== ATP binding cassette subfamily B member 8 (ABCB8) in Chlorocebus sabaeus ==

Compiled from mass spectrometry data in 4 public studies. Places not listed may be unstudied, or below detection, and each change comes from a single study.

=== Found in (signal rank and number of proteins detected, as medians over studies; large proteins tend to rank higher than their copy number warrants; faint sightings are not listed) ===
* Vero E6 cells (Chlorocebus sabaeus with Severe acute respiratory syndrome coronavirus 2)	#1900 of 4400 (3 studies, 1300 to 2900)
* Vero E6 cells	#2800 of 6100 (1 study)
* COS-7 cells	#4800 of 7900 (1 study)